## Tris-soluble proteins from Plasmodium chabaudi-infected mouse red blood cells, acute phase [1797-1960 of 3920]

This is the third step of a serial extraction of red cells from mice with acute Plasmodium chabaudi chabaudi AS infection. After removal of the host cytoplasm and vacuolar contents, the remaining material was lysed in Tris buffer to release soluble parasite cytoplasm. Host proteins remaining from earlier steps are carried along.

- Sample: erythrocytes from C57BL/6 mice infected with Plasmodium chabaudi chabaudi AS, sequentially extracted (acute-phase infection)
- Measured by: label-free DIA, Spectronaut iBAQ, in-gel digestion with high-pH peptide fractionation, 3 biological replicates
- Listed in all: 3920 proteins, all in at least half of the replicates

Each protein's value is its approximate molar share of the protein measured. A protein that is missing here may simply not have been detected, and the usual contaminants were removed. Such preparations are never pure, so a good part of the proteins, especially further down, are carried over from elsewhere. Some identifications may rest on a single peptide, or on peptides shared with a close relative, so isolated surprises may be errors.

1797. Tm9sf2 Transmembrane 9 superfamily member 2 from Mus musculus | 17 ppm
1798. Rnf123 E3 ubiquitin-protein ligase RNF123 from Mus musculus | 17 ppm
1799. Fundc2 FUN14 domain-containing protein 2 from Mus musculus | 17 ppm
1800. Abcc5 ATP-binding cassette sub-family C member 5 from Mus musculus | 17 ppm
1801. Nudt3 Diphosphoinositol polyphosphate phosphohydrolase 1 from Mus musculus | 16 ppm, found in 2 of 3
1802. PCHAS_0109800 transcription elongation factor SPT5, putative from Plasmodium chabaudi | 16 ppm
1803. PCHAS_1451400 conserved Plasmodium protein, unknown function from Plasmodium chabaudi | 16 ppm
1804. PCHAS_1417300 U4/U6.U5 tri-snRNP-associated protein 2, putative from Plasmodium chabaudi | 16 ppm
1805. PCHAS_1220800 ribonucleases P/MRP protein subunit POP1, putative from Plasmodium chabaudi | 16 ppm, found in 2 of 3
1806. PCHAS_1456700 3-hydroxyisobutyryl-CoA hydrolase, putative from Plasmodium chabaudi | 16 ppm
1807. Apoo MICOS complex subunit Mic26 from Mus musculus | 16 ppm
1808. Clca3a1 Calcium-activated chloride channel regulator 3A-1 from Mus musculus | 16 ppm
1809. PCHAS_0520200 pyruvate kinase 2, putative from Plasmodium chabaudi | 16 ppm
1810. Plscr1 Phospholipid scramblase 1 from Mus musculus | 16 ppm
1811. Rtn4ip1 NAD(P)H oxidoreductase RTN4IP1, mitochondrial from Mus musculus | 16 ppm
1812. Metap2 Methionine aminopeptidase 2 from Mus musculus | 16 ppm
1813. PCHAS_1324400 conserved Plasmodium protein, unknown function from Plasmodium chabaudi | 16 ppm, found in 2 of 3
1814. Agpat4 1-acyl-sn-glycerol-3-phosphate acyltransferase delta from Mus musculus | 16 ppm
1815. PCHAS_1214400 methionine aminopeptidase 1b, putative from Plasmodium chabaudi | 16 ppm
1816. Mrps22 Small ribosomal subunit protein mS22 from Mus musculus | 16 ppm
1817. Tars1 Threonine--tRNA ligase 1, cytoplasmic from Mus musculus | 16 ppm
1818. Rp2 Protein XRP2 from Mus musculus | 16 ppm
1819. PCHAS_0706900 DNA-directed RNA polymerases I and III subunit RPAC1, putative from Plasmodium chabaudi | 16 ppm
1820. Hnrnpl Heterogeneous nuclear ribonucleoprotein L from Mus musculus | 16 ppm
1821. Gltp Glycolipid transfer protein from Mus musculus | 16 ppm
1822. Lancl2 LanC-like protein 2 from Mus musculus | 16 ppm
1823. PCHAS_0408100 dual specificity protein phosphatase, putative from Plasmodium chabaudi | 16 ppm
1824. PCHAS_1243800 nucleolar preribosomal GTPase, putative from Plasmodium chabaudi | 16 ppm
1825. PCHAS_1215400 conserved Plasmodium protein, unknown function from Plasmodium chabaudi | 16 ppm
1826. Icam2 Intercellular adhesion molecule 2 from Mus musculus | 16 ppm, found in 2 of 3
1827. Stk24 Serine/threonine-protein kinase 24 from Mus musculus | 16 ppm
1828. Gde1 Glycerophosphodiester phosphodiesterase 1 from Mus musculus | 16 ppm
1829. Ndufs7 NADH dehydrogenase [ubiquinone] iron-sulfur protein 7, mitochondrial from Mus musculus | 16 ppm
1830. Sec13 Protein SEC13 homolog from Mus musculus | 16 ppm
1831. Inf2 Inverted formin-2 from Mus musculus | 16 ppm
1832. PCHAS_0931000 apical membrane antigen 1, putative from Plasmodium chabaudi | 16 ppm
1833. Rps26 Small ribosomal subunit protein eS26 from Mus musculus | 16 ppm
1834. Crkl Crk-like protein from Mus musculus | 16 ppm
1835. Csnk2b Casein kinase II subunit beta from Mus musculus | 16 ppm
1836. PCHAS_0816500 ribonuclease H2 subunit C, putative from Plasmodium chabaudi | 16 ppm
1837. Scfd1 Sec1 family domain-containing protein 1 from Mus musculus | 16 ppm
1838. Atpaf1 ATP synthase mitochondrial F1 complex assembly factor 1 from Mus musculus | 16 ppm, found in 2 of 3
1839. PCHAS_1128900 conserved protein, unknown function from Plasmodium chabaudi | 16 ppm
1840. Acad10 Acyl-CoA dehydrogenase family member 10 from Mus musculus | 16 ppm
1841. PCHAS_0318300 Plasmodium exported protein, unknown function from Plasmodium chabaudi | 16 ppm
1842. Eef1e1 Eukaryotic translation elongation factor 1 epsilon-1 from Mus musculus | 16 ppm
1843. PCHAS_1345800 WD repeat-containing protein, putative from Plasmodium chabaudi | 16 ppm
1844. Tgfb1i1 Transforming growth factor beta-1-induced transcript 1 protein from Mus musculus | 16 ppm
1845. Lpcat1 Lysophosphatidylcholine acyltransferase 1 from Mus musculus | 16 ppm
1846. Ifi35 Interferon-induced 35 kDa protein homolog from Mus musculus | 16 ppm
1847. Nit1 Deaminated glutathione amidase from Mus musculus | 16 ppm
1848. Cavin1 Caveolae-associated protein 1 from Mus musculus | 16 ppm
1849. Rragc Ras-related GTP-binding protein C from Mus musculus | 16 ppm
1850. Tspan9 Tetraspanin-9 from Mus musculus | 16 ppm, found in 2 of 3
1851. Cops4 COP9 signalosome complex subunit 4 from Mus musculus | 15 ppm
1852. PCHAS_1465900 transcription initiation factor IIA subunit 2, putative from Plasmodium chabaudi | 15 ppm
1853. PCHAS_1367900 conserved Plasmodium protein, unknown function from Plasmodium chabaudi | 15 ppm
1854. Dmac2l ATP synthase subunit s, mitochondrial from Mus musculus | 15 ppm
1855. Nqo1 NAD(P)H dehydrogenase [quinone] 1 from Mus musculus | 15 ppm
1856. Ranbp10 Ran-binding protein 10 from Mus musculus | 15 ppm
1857. Surf4 Surfeit locus protein 4 from Mus musculus | 15 ppm
1858. Tspan33 Tetraspanin-33 from Mus musculus | 15 ppm
1859. Copb1 Coatomer subunit beta from Mus musculus | 15 ppm
1860. Rheb GTP-binding protein Rheb from Mus musculus | 15 ppm, found in 2 of 3
1861. PCHAS_0602400 GPN-loop GTPase, putative from Plasmodium chabaudi | 15 ppm
1862. Stxbp1 Syntaxin-binding protein 1 from Mus musculus | 15 ppm
1863. PCHAS_0707000 DnaJ protein, putative from Plasmodium chabaudi | 15 ppm
1864. Dnajc5 DnaJ homolog subfamily C member 5 from Mus musculus | 15 ppm
1865. Ndufb10 NADH dehydrogenase [ubiquinone] 1 beta subcomplex subunit 10 from Mus musculus | 15 ppm
1866. Pdlim7 PDZ and LIM domain protein 7 from Mus musculus | 15 ppm
1867. Ptcd3 Small ribosomal subunit protein mS39 from Mus musculus | 15 ppm
1868. Abca3 Phospholipid-transporting ATPase ABCA3 from Mus musculus | 15 ppm
1869. Mrpl10 Large ribosomal subunit protein uL10m from Mus musculus | 15 ppm
1870. Ndufs8 NADH dehydrogenase [ubiquinone] iron-sulfur protein 8, mitochondrial from Mus musculus | 15 ppm
1871. Psmg2 Proteasome assembly chaperone 2 from Mus musculus | 15 ppm, found in 2 of 3
1872. PCHAS_0209700 cysteine desulfurase IscS, putative from Plasmodium chabaudi | 15 ppm
1873. Eif3k Eukaryotic translation initiation factor 3 subunit K from Mus musculus | 15 ppm
1874. Q3U7U4 Transmembrane protein C1orf162 homolog from Mus musculus | 15 ppm
1875. Ache Acetylcholinesterase from Mus musculus | 15 ppm
1876. Mydgf Myeloid-derived growth factor from Mus musculus | 15 ppm
1877. PCHAS_0805200 E3 ubiquitin-protein ligase, putative from Plasmodium chabaudi | 15 ppm
1878. Ndufaf5 Arginine-hydroxylase NDUFAF5, mitochondrial from Mus musculus | 15 ppm
1879. Flii Protein flightless-1 homolog from Mus musculus | 15 ppm
1880. PCHAS_1443600 ataxin-3, putative from Plasmodium chabaudi | 15 ppm
1881. PCHAS_0621800 U3 small nucleolar RNA-associated protein 7, putative from Plasmodium chabaudi | 15 ppm
1882. Tmem33 Transmembrane protein 33 from Mus musculus | 15 ppm
1883. Hnrnpc Heterogeneous nuclear ribonucleoproteins C1/C2 from Mus musculus | 15 ppm
1884. Rps27 Small ribosomal subunit protein eS27 from Mus musculus | 15 ppm
1885. PCHAS_0405400 conserved Plasmodium protein, unknown function from Plasmodium chabaudi | 15 ppm
1886. Mff Mitochondrial fission factor from Mus musculus | 15 ppm
1887. Ndufb11 NADH dehydrogenase [ubiquinone] 1 beta subcomplex subunit 11, mitochondrial from Mus musculus | 15 ppm, found in 2 of 3
1888. PCHAS_0711400 beta-catenin-like protein 1, putative from Plasmodium chabaudi | 15 ppm
1889. PCHAS_0819400 cytochrome b5, putative from Plasmodium chabaudi | 15 ppm, found in 2 of 3
1890. Fbxl20 F-box/LRR-repeat protein 20 from Mus musculus | 15 ppm
1891. Mrps26 Small ribosomal subunit protein mS26 from Mus musculus | 14 ppm
1892. PCHAS_0802200 methyltransferase, putative from Plasmodium chabaudi | 14 ppm
1893. Mrpl43 Large ribosomal subunit protein mL43 from Mus musculus | 14 ppm
1894. Copa Coatomer subunit alpha from Mus musculus | 14 ppm
1895. Akap5 A-kinase anchor protein 5 from Mus musculus | 14 ppm
1896. Faf1 FAS-associated factor 1 from Mus musculus | 14 ppm
1897. PCHAS_0814600 conserved protein, unknown function from Plasmodium chabaudi | 14 ppm
1898. Rmdn3 Regulator of microtubule dynamics protein 3 from Mus musculus | 14 ppm
1899. PCHAS_0208300 nucleoside transporter 4, putative from Plasmodium chabaudi | 14 ppm
1900. Tmed5 Transmembrane emp24 domain-containing protein 5 from Mus musculus | 14 ppm
1901. Ddx6 Probable ATP-dependent RNA helicase DDX6 from Mus musculus | 14 ppm
1902. PCHAS_1304800 vacuole membrane protein 1, putative from Plasmodium chabaudi | 14 ppm
1903. PCHAS_0925400 fam-d protein from Plasmodium chabaudi | 14 ppm
1904. PCHAS_1454500 periodic tryptophan protein 1, putative from Plasmodium chabaudi | 14 ppm
1905. PCHAS_0614900 DNA polymerase alpha catalytic subunit A, putative from Plasmodium chabaudi | 14 ppm
1906. Pygm Glycogen phosphorylase, muscle form from Mus musculus | 14 ppm, found in 2 of 3
1907. Rnf11 RING finger protein 11 from Mus musculus | 14 ppm
1908. Myct1 Myc target protein 1 from Mus musculus | 14 ppm
1909. PCHAS_1467800 fam-a protein from Plasmodium chabaudi | 14 ppm
1910. PCHAS_0906900 pre-mRNA-processing factor 6, putative from Plasmodium chabaudi | 14 ppm
1911. PCHAS_0514700 tRNA N6-adenosine threonylcarbamoyltransferase, putative from Plasmodium chabaudi | 14 ppm
1912. Ndufaf1 Complex I intermediate-associated protein 30, mitochondrial from Mus musculus | 14 ppm
1913. Prune1 Exopolyphosphatase PRUNE1 from Mus musculus | 14 ppm, found in 2 of 3
1914. Cab39 Calcium-binding protein 39 from Mus musculus | 14 ppm
1915. Mylk Myosin light chain kinase, smooth muscle from Mus musculus | 14 ppm
1916. Lat Linker for activation of T-cells family member 1 from Mus musculus | 14 ppm
1917. Tbcb Tubulin-folding cofactor B from Mus musculus | 14 ppm, found in 2 of 3
1918. Vamp7 Vesicle-associated membrane protein 7 from Mus musculus | 14 ppm
1919. Rmdn1 Regulator of microtubule dynamics protein 1 from Mus musculus | 14 ppm, found in 2 of 3
1920. Eif2b5 Translation initiation factor eIF2B subunit epsilon from Mus musculus | 14 ppm
1921. Kpna3 Importin subunit alpha-4 from Mus musculus | 14 ppm
1922. PCHAS_0200051 conserved Plasmodium protein, unknown function from Plasmodium chabaudi | 14 ppm
1923. Ctsz Cathepsin Z from Mus musculus | 14 ppm
1924. Cds2 Phosphatidate cytidylyltransferase 2 from Mus musculus | 14 ppm
1925. Lactb Serine beta-lactamase-like protein LACTB, mitochondrial from Mus musculus | 14 ppm
1926. Syngr1 Synaptogyrin-1 from Mus musculus | 14 ppm
1927. Isg20 Interferon-stimulated gene 20 kDa protein from Mus musculus | 14 ppm
1928. Guf1 Translation factor Guf1, mitochondrial from Mus musculus | 14 ppm
1929. Fn3k Fructosamine-3-kinase from Mus musculus | 14 ppm
1930. PCHAS_1135100 exosome complex exonuclease RRP44, putative from Plasmodium chabaudi | 14 ppm
1931. Fars2 Phenylalanine--tRNA ligase, mitochondrial from Mus musculus | 14 ppm
1932. Pepd Xaa-Pro dipeptidase from Mus musculus | 14 ppm
1933. Casp8 Caspase-8 from Mus musculus | 14 ppm, found in 2 of 3
1934. Ackr1 Atypical chemokine receptor 1 from Mus musculus | 14 ppm
1935. PCHAS_0415700 arginase, putative from Plasmodium chabaudi | 14 ppm
1936. Plg Plasminogen from Mus musculus | 14 ppm
1937. PCHAS_1219200 protein phosphatase inhibitor 2, putative from Plasmodium chabaudi | 14 ppm
1938. Plaa Phospholipase A-2-activating protein from Mus musculus | 14 ppm
1939. Lman1 Protein ERGIC-53 from Mus musculus | 14 ppm
1940. Etfdh Electron transfer flavoprotein-ubiquinone oxidoreductase, mitochondrial from Mus musculus | 14 ppm
1941. PCHAS_1347400 nicotinamide/nicotinic acid mononucleotide adenylyltransferase, putative from Plasmodium chabaudi | 14 ppm
1942. PCHAS_0515500 protein GEXP15, putative from Plasmodium chabaudi | 13 ppm
1943. PCHAS_1034300 WD repeat-containing protein, putative from Plasmodium chabaudi | 13 ppm
1944. PCHAS_0102000 geranylgeranyl transferase type-2 subunit beta, putative from Plasmodium chabaudi | 13 ppm
1945. Mtpap Poly(A) RNA polymerase, mitochondrial from Mus musculus | 13 ppm
1946. PCHAS_1450000 elongation factor G, putative from Plasmodium chabaudi | 13 ppm
1947. PCHAS_1355600 1-deoxy-D-xylulose 5-phosphate synthase, putative from Plasmodium chabaudi | 13 ppm
1948. Nck2 Cytoplasmic protein NCK2 from Mus musculus | 13 ppm, found in 2 of 3
1949. PCHAS_0111600 6-cysteine protein P12, putative from Plasmodium chabaudi | 13 ppm
1950. Pfkl ATP-dependent 6-phosphofructokinase, liver type from Mus musculus | 13 ppm
1951. Itgal Integrin alpha-L from Mus musculus | 13 ppm
1952. PCHAS_1325000 chabaupain 1 from Plasmodium chabaudi | 13 ppm
1953. Mob4 MOB-like protein phocein from Mus musculus | 13 ppm
1954. B2m Beta-2-microglobulin from Mus musculus | 13 ppm
1955. Qtrt1 Queuine tRNA-ribosyltransferase catalytic subunit 1 from Mus musculus | 13 ppm
1956. Snx1 Sorting nexin-1 from Mus musculus | 13 ppm
1957. Golga5 Golgin subfamily A member 5 from Mus musculus | 13 ppm
1958. Lpcat3 Lysophospholipid acyltransferase 5 from Mus musculus | 13 ppm
1959. PCHAS_1309900 conserved Plasmodium protein, unknown function from Plasmodium chabaudi | 13 ppm
1960. Ube2m NEDD8-conjugating enzyme Ubc12 from Mus musculus | 13 ppm